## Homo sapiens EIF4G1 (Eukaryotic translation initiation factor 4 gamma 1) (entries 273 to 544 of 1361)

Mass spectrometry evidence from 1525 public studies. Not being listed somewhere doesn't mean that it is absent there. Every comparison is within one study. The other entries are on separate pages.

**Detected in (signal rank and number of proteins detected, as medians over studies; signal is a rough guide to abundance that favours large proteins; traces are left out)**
- pancreatic ductal adenocarcinoma cells  rank 170 of 1400 (1 study)
- SUM159PT cells  rank 330 of 5600 (6 studies, 83 to 630)
- differentiated neural progenitor cells  rank 340 of 5900 (1 study)
- prostate tumor xenograft  rank 170 of 1500 (1 study)
- SU-DIPGXIII cells  rank 230 of 2600 (1 study)
- COR-L24 cells  rank 420 of 8500 (1 study)
- PL45 cells  rank 220 of 2500 (1 study)
- SUIT-2.028 cells  rank 190 of 1700 (1 study)
- Tig120 fibroblasts  rank 270 of 3500 (1 study)
- UPMM3 cells  rank 260 of 3200 (1 study)
- HEK293T cells (Homo sapiens with Severe acute respiratory syndrome coronavirus 2)  rank 330 of 5200 (1 study)
- MCF7-TR cells  rank 160 of 1300 (1 study)
- HPAC cells  rank 230 of 2400 (3 studies, 180 to 400)
- limbal epithelial stem cells  rank 300 of 4100 (1 study)
- MFM223 and MDA-MB-231 cells  rank 400 of 6900 (1 study)
- Huh1 cells  rank 360 of 5900 (2 studies, 95 to 630)
- melanoma  rank 410 of 7300 (3 studies, 270 to 1400)
- pancreatic stroma  rank 210 of 2000 (1 study)
- H4 cells  rank 340 of 5100 (1 study)
- 786-O cells  rank 190 of 1600 (1 study)
- trophectoderm-like cells  rank 440 of 8600 (1 study)
- SK-MEL-147 cells  rank 430 of 8000 (1 study)
- MIA PaCa-2 cells  rank 340 of 5000 (12 studies, middle half 240 to 410)
- BxPC-3 cells  rank 280 of 3300 (3 studies, 120 to 280)
- activated CD4+ T cells  rank 280 of 3400 (1 study)
- U-87 MG cells  rank 350 of 5200 (4 studies, 180 to 480)
- HT-29 cells  rank 410 of 7100 (6 studies, 52 to 960)
- OVCAR-3 cells  rank 420 of 7300 (3 studies, 290 to 740)
- bone marrow mesenchymal stem cells  rank 310 of 4000 (3 studies, 78 to 800)
- SK-MEL-2 cells  rank 400 of 6600 (1 study)
- BPH1 cells  rank 200 of 1600 (1 study)
- Ramos cells  rank 330 of 4300 (4 studies, 240 to 430)
- QH cells  rank 300 of 3500 (1 study)
- HUVEC  rank 390 of 6000 (7 studies, 190 to 920)
- SUIT-2 cells  rank 240 of 2300 (2 studies, 180 to 300)
- Ishikawa cells  rank 370 of 5400 (2 studies, 130 to 610)
- MO3.13 cells  rank 220 of 1800 (4 studies, 160 to 610)
- A1847 cells  rank 340 of 4400 (1 study)
- NIH:OVCAR-3 cells  rank 360 of 4900 (1 study)
- PC-3 cells  rank 390 of 5800 (10 studies, middle half 200 to 470)
- LX-2 cells  rank 440 of 7300 (2 studies, 340 to 540)
- NUGC-4 cells  rank 250 of 2300 (1 study)
- organotypic epidermis  rank 420 of 6700 (1 study)
- embryo  rank 180 of 1200 (1 study)
- ACH-3P cells  rank 260 of 2600 (1 study)
- SH-SY5Y cells  rank 440 of 7100 (16 studies, middle half 310 to 720)
- NB4 cells  rank 370 of 4900 (2 studies, 210 to 520)
- SW1463 cells  rank 490 of 8600 (1 study)
- A431 cells  rank 410 of 6200 (4 studies, 300 to 880)
- MKN45 cells  rank 260 of 2400 (1 study)
- metastatic pancreatic ductal adenocarcinoma tumor  rank 440 of 7000 (1 study)
- VM-Cub-1 cells  rank 260 of 2400 (1 study)
- hTERT-BJ-5ta fibroblasts  rank 260 of 2300 (1 study)
- ChiPS4 cells  rank 330 of 3900 (1 study)
- pluripotent stem cells  rank 400 of 5600 (1 study)
- ARPE-19 cells  rank 430 of 6600 (2 studies, 110 to 750)
- LS1034 cells  rank 470 of 7900 (1 study)
- BeWo b30 cells  rank 340 of 4000 (1 study)
- UPMM2 cells  rank 300 of 3000 (1 study)
- myoblasts  rank 280 of 2700 (2 studies, 230 to 340)
- QBI-293 cells  rank 460 of 7000 (1 study)
- ME-1 cells  rank 410 of 5800 (1 study)
- A375 cells  rank 400 of 5500 (15 studies, middle half 310 to 570)
- RD cells  rank 480 of 7700 (2 studies, 460 to 510)
- OCI-AML3 cells  rank 400 of 5100 (2 studies, 170 to 620)
- MUTZ-3 cells  rank 360 of 4200 (1 study)
- hepatic progenitor cells  rank 320 of 3400 (1 study)
- THP-1 cells (Homo sapiens with Mycobacterium marinum)  rank 310 of 3100 (1 study)
- AsPC-1 cells  rank 350 of 4000 (3 studies, 280 to 750)
- fibroblasts  rank 420 of 5700 (6 studies, 120 to 660)
- kidney tubules  rank 400 of 5000 (1 study)
- HL-60 cells  rank 350 of 3800 (5 studies, 180 to 810)
- PC-3 and PC-3M cells  rank 290 of 2600 (1 study)
- LPS141 cells  rank 460 of 6600 (1 study)
- glioma stem cells  rank 470 of 7000 (3 studies, 330 to 510)
- iPSC-derived astrocytes (Homo sapiens with JC polyomavirus)  rank 490 of 7600 (1 study)
- iPSC-derived astrocytes  rank 470 of 6800 (4 studies, 410 to 1200)
- triple-negative breast cancer cells  rank 270 of 2300 (1 study)
- podocytes  rank 290 of 2700 (2 studies, 260 to 320)
- 22Rv1 cells  rank 400 of 5000 (8 studies, middle half 230 to 640)
- LUHMES cells  rank 390 of 4700 (2 studies, 240 to 540)
- iPSC-derived cardioids  rank 390 of 4600 (1 study)
- acute myeloid leukemia cells  rank 380 of 4300 (1 study)
- OCI cells  rank 310 of 2900 (1 study)
- NUGC cells  rank 280 of 2200 (1 study)
- H1944 cells  rank 300 of 2700 (1 study)
- HFE cells  rank 240 of 1700 (1 study)
- 2102Ep cells  rank 340 of 3200 (1 study)
- DLD-1 cells  rank 370 of 3800 (9 studies, middle half 320 to 520)
- AC16 cells  rank 480 of 6500 (2 studies)
- iPSC-derived cardiac cells  rank 490 of 6800 (1 study)
- testis  rank 370 of 3900 (2 studies, 190 to 560)
- induced neurons  rank 460 of 5900 (5 studies, 130 to 1100)
- ovarian tumor  rank 520 of 7300 (3 studies, 220 to 910)
- aortic endothelial cells  rank 480 of 6100 (2 studies, 160 to 790)
- Hs 766T cells  rank 300 of 2400 (2 studies, 280 to 320)
- A2780 cells  rank 480 of 6100 (4 studies, 250 to 950)
- cerebral organoids  rank 460 of 5400 (9 studies, middle half 430 to 940)
- colon organoids  rank 360 of 3300 (3 studies, 100 to 510)
- MM.1S cells  rank 470 of 5600 (8 studies, middle half 190 to 590)
- metastatic tumor  rank 280 of 2100 (1 study)
- prostate cancer cells  rank 420 of 4500 (4 studies, 330 to 760)
- JHOC-5 cells  rank 520 of 6900 (2 studies, 450 to 590)
- UMRC-2 cells  rank 310 of 2400 (1 study)
- CFPAC-1 cells  rank 290 of 2200 (2 studies, 270 to 320)
- C-33 A cells  rank 230 of 1400 (1 study)
- lung alveoli  rank 260 of 1700 (1 study)
- SGBS preadipocytes  rank 320 of 2600 (1 study)
- Jurkat cells  rank 490 of 5900 (18 studies, middle half 360 to 680)
- SNU-387 cells  rank 510 of 6300 (2 studies, 210 to 800)
- liver spheroids  rank 390 of 3700 (2 studies, 280 to 500)
- intestinal epithelial cell monolayers  rank 480 of 5500 (1 study)
- RMG-1 cells  rank 320 of 2500 (1 study)
- pancreatic duct-like organoids  rank 460 of 5200 (2 studies, 320 to 610)
- LN-229 cells  rank 350 of 2900 (1 study)
- HepG2 cells  rank 500 of 6000 (20 studies, middle half 340 to 810)
- SK-OV-3 cells  rank 410 of 3900 (5 studies, 150 to 790)
- SCaBER cells  rank 480 of 5400 (1 study)
- CD34+ hematopoietic stem/progenitor cells  rank 540 of 7000 (1 study)
- kidney tubulointerstitium  rank 540 of 6800 (1 study)
- K562 cells  rank 500 of 5800 (23 studies, middle half 400 to 660)
- synovial membrane  rank 550 of 7000 (1 study)
- Mast97 cells  rank 610 of 8700 (1 study)
- synovial fibroblasts  rank 420 of 4100 (2 studies, 320 to 520)
- MCF7 cells  rank 430 of 4200 (37 studies, middle half 190 to 520)
- MelJuSo cells  rank 470 of 5000 (2 studies, 290 to 650)
- PANC-1 and stellate cell co-culture  rank 310 of 2200 (1 study)
- neuroblastoma cells  rank 340 of 2700 (2 studies, 100 to 580)
- iPSC-derived neurons  rank 540 of 6800 (6 studies, 430 to 1500)
- low-density neutrophils  rank 380 of 3200 (1 study)
- MKN cells  rank 310 of 2200 (1 study)
- cortical organoids  rank 460 of 4900 (4 studies, 220 to 910)
- OV81.2 cells  rank 560 of 7200 (1 study)
- NLF cells  rank 400 of 3600 (1 study)
- Caki-1 cells  rank 310 of 2200 (3 studies, 170 to 580)
- neural stem cells  rank 610 of 8400 (2 studies, 390 to 840)
- reticulocytes  rank 230 of 1200 (1 study)
- PSN1 cells  rank 640 of 8900 (1 study)
- A375R cells  rank 510 of 5600 (1 study)
- SK-MEL-239 cells  rank 460 of 4700 (1 study)
- EBC-1 cells  rank 480 of 5000 (2 studies, 370 to 590)
- keratinocytes  rank 440 of 4100 (6 studies, 99 to 610)
- bone marrow plasma cells  rank 480 of 4900 (2 studies, 100 to 860)
- NBL-S cells  rank 430 of 3900 (1 study)
- MV4-11 cells  rank 560 of 6700 (5 studies, 300 to 980)
- MOLM-13 cells  rank 480 of 4800 (4 studies, 330 to 670)
- DU145 cells  rank 540 of 6200 (2 studies, 480 to 610)
- RPMI-8226 cells  rank 480 of 4900 (3 studies, 81 to 580)
- iPSC-derived endothelial cells  rank 570 of 6700 (1 study)
- HMy2.C1R cells  rank 620 of 7700 (1 study)
- SK-N-BE(2) cells  rank 570 of 6600 (2 studies, 340 to 800)
- HMC3 cells  rank 630 of 8100 (2 studies, 310 to 960)
- CD8+ CAR-T cells  rank 560 of 6400 (1 study)
- N/TERT-1 keratinocytes  rank 590 of 6900 (1 study)
- KGN cells  rank 450 of 4100 (3 studies, 240 to 660)
- granulosa cells  rank 450 of 4000 (4 studies, 310 to 840)
- Huh-7 Lunet cells  rank 370 of 2700 (1 study)
- RCC4 cells  rank 570 of 6300 (1 study)
- colon cancer cells  rank 560 of 6100 (1 study)
- astrocytes  rank 450 of 4000 (3 studies, 220 to 460)
- colon goblet cells  rank 590 of 6800 (1 study)
- pancreatic tumor  rank 660 of 8200 (2 studies, 480 to 830)
- MAST109 cells  rank 680 of 8700 (1 study)
- EA.hy926 cells  rank 640 of 7900 (2 studies, 390 to 900)
- 143B cells  rank 490 of 4500 (1 study)
- mature scar  rank 280 of 1400 (1 study)
- lung tumor  rank 500 of 4700 (5 studies, 180 to 940)
- neural progenitor cells  rank 460 of 4000 (6 studies, 200 to 1000)
- pancreas  rank 440 of 3600 (6 studies, 340 to 1300)
- HCT-15 cells  rank 560 of 5900 (2 studies, 310 to 820)
- midbrain organoids  rank 490 of 4400 (2 studies, 280 to 700)
- stem cell-derived cardiomyocyte aggregates  rank 460 of 4000 (1 study)
- CaOV3 cells  rank 520 of 5000 (1 study)
- HCC827 cells  rank 490 of 4500 (2 studies, 170 to 820)
- OPM-2 cells  rank 660 of 8100 (1 study)
- Capan-2 cells  rank 360 of 2400 (3 studies, 240 to 460)
- NCH82 cells  rank 380 of 2600 (1 study)
- hepatocyte-like cells  rank 430 of 3300 (1 study)
- colorectal tumor  rank 530 of 5100 (4 studies, 300 to 1300)
- skin fibroblasts  rank 470 of 3900 (8 studies, middle half 290 to 550)
- MCF10A cells  rank 440 of 3400 (11 studies, middle half 270 to 590)
- A549-ACE2 cells (Homo sapiens with Severe acute respiratory syndrome-related coronavirus)  rank 570 of 5700 (1 study)
- AGS cells  rank 550 of 5300 (3 studies, 250 to 610)
- breast  rank 580 of 5900 (3 studies, 210 to 1700)
- induced regulatory T cells  rank 440 of 3500 (1 study)
- oral squamous cell carcinoma  rank 510 of 4600 (1 study)
- NCI-H292 cells  rank 340 of 2000 (1 study)
- H441 cells  rank 660 of 7600 (3 studies, 190 to 890)
- macrophages  rank 460 of 3600 (2 studies, 360 to 560)
- iPSC-derived macrophages  rank 520 of 4500 (4 studies, 410 to 890)
- neural stem cell spheroids  rank 400 of 2600 (1 study)
- Caki-2 cells  rank 350 of 2100 (2 studies, 220 to 480)
- THP-1 macrophages  rank 440 of 3200 (11 studies, middle half 230 to 740)
- proximal tubular epithelial cells  rank 620 of 6400 (1 study)
- H1688 cells  rank 360 of 2200 (1 study)
- KCNR cells  rank 720 of 8700 (1 study)
- ES-2 cells  rank 540 of 4800 (1 study)
- iPSC-derived dopaminergic neurons  rank 730 of 8800 (1 study)
- HFF-1 cells  rank 540 of 4700 (4 studies, 260 to 1400)
- glioblastoma cells  rank 560 of 5000 (6 studies, 64 to 1100)
- HepAD38 cells  rank 520 of 4400 (1 study)
- brown adipocytes  rank 440 of 3100 (1 study)
- honeycomb cyst airway  rank 480 of 3500 (1 study)
- gingival fibroblasts (Homo sapiens with Human alphaherpesvirus 1)  rank 580 of 5200 (1 study)
- epidermis  rank 350 of 1900 (3 studies, 280 to 910)
- prostate cancer organoids  rank 690 of 7100 (1 study)
- foreskin fibroblasts  rank 450 of 3000 (3 studies, 120 to 1400)
- spleen  rank 470 of 3200 (1 study)
- brain endothelial cells  rank 760 of 8500 (1 study)
- breast tumor  rank 500 of 3700 (8 studies, middle half 320 to 800)
- HaCaT cells  rank 390 of 2200 (10 studies, middle half 230 to 490)
- exocrine pancreas  rank 630 of 5800 (2 studies, 430 to 840)
- pancreatic cancer cells  rank 660 of 6300 (3 studies, 520 to 870)
- kidney endothelial cells  rank 770 of 8500 (1 study)
- BE(2)-C cells  rank 620 of 5400 (2 studies, 580 to 660)
- bone marrow mesenchymal stromal cells  rank 580 of 4800 (2 studies, 260 to 900)
- OMM2.5 cells  rank 490 of 3400 (1 study)
- Merkel cell carcinoma xenograft tumor (Homo sapiens with Mus musculus)  rank 870 of 11000 (1 study)
- UPMD2 cells  rank 480 of 3200 (1 study)
- pluripotent stem cell-derived neurons  rank 540 of 4100 (1 study)
- dermal fibroblasts  rank 620 of 5300 (10 studies, middle half 360 to 820)
- OVCAR-8 cells  rank 660 of 6000 (3 studies, 130 to 690)
- DAOY cells  rank 650 of 5900 (2 studies, 600 to 710)
- T cells  rank 520 of 3700 (7 studies, 180 to 1200)
- HCC38 cells  rank 270 of 960 (1 study)
- WaGa cells (Homo sapiens with Merkel cell polyomavirus)  rank 550 of 4200 (1 study)
- LP-1 cells  rank 780 of 8100 (1 study)
- blood outgrowth endothelial cells  rank 790 of 8300 (1 study)
- kidney cortex  rank 490 of 3100 (3 studies, 160 to 1000)
- CD4+ CAR-T cells  rank 630 of 5100 (1 study)
- endothelial colony forming cells  rank 800 of 8300 (1 study)
- AML blasts  rank 670 of 5800 (2 studies, 540 to 800)
- NCI-H2030 cells  rank 660 of 5600 (2 studies, 650 to 680)
- transplanted colon organoids  rank 600 of 4700 (1 study)
- liver endothelial cells  rank 810 of 8400 (1 study)
- lung endothelial cells  rank 820 of 8500 (1 study)
- MKL-1 cells (Homo sapiens with Merkel cell polyomavirus)  rank 550 of 3900 (1 study)
- endometrial stromal cells  rank 320 of 1300 (1 study)
- HSMM-C3 cells  rank 570 of 4100 (1 study)
- pancreatic stellate cells  rank 470 of 2800 (2 studies, 180 to 760)
- iPSC-derived cardiomyocyte differentiation culture  rank 590 of 4400 (1 study)
- iPSC-derived cardiomyocytes  rank 610 of 4600 (8 studies, middle half 580 to 790)
- BT40 cells  rank 610 of 4600 (1 study)
- internal thoracic artery endothelial cells  rank 500 of 3000 (1 study)
- IGROV1 cells  rank 650 of 5200 (1 study)
- peripheral blood leukemia cells  rank 680 of 5600 (3 studies, 680 to 690)
- colorectal adenoma  rank 660 of 5200 (2 studies, 560 to 750)
- H460 cells  rank 630 of 4800 (2 studies, 600 to 670)
- HD-MB03 cells  rank 600 of 4300 (2 studies, 460 to 740)
- HFF-1 cells (Homo sapiens with Monkeypox virus)  rank 510 of 3000 (1 study)
- peripheral blood AML blasts  rank 680 of 5500 (1 study)
- T24 cells  rank 500 of 3000 (3 studies, 230 to 980)
- colorectal cancer organoids  rank 630 of 4600 (4 studies, 82 to 940)
- blood platelets  rank 470 of 2600 (4 studies, 260 to 1100)
- BEAS-2B cells  rank 470 of 2500 (3 studies, 350 to 1100)
- NCI-H660 cells  rank 920 of 9500 (1 study)
- OSU-CLL cells  rank 270 of 840 (1 study)
- placental villi (Homo sapiens with Zika virus)  rank 540 of 3200 (1 study)
- cardiac endothelial cells  rank 870 of 8400 (1 study)
- oral squamous cell carcinoma tissue  rank 390 of 1700 (1 study)
- maternal-fetal contact region  rank 330 of 1200 (1 study)
- OVSAHO cells  rank 670 of 5000 (1 study)
- CHLA-266 cells  rank 500 of 2700 (1 study)
- esophagus  rank 510 of 2800 (6 studies, 220 to 730)
- nasal mucosa  rank 610 of 4000 (1 study)
- neuroepithelial stem cells  rank 550 of 3200 (1 study)
- placental villi  rank 550 of 3200 (1 study)
- RT-112 cells  rank 490 of 2600 (2 studies, 140 to 850)
- H1975 cells  rank 540 of 3000 (1 study)
- IMR-90 cells  rank 850 of 7500 (1 study)
- prefrontal cortex  rank 910 of 8500 (1 study)
- HCC1937 cells  rank 630 of 4100 (1 study)